# STAT3, Signal transducer and activator of transcription in Cavia porcellus

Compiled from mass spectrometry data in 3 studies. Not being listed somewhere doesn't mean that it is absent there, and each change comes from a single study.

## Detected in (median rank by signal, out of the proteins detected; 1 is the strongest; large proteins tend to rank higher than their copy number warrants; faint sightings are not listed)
  choroid [rank 870 of 6700 (1 study)]
  sclera [rank 1200 of 6100 (1 study)]
  cochlea [rank 700 of 1300 (1 study)]
  retina [rank 2600 of 6600 (1 study)]

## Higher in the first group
  aortic constriction plus isoproterenol heart failure vs sham control, in left ventricle free wall of guinea pig hearts: 1.6x (n=4)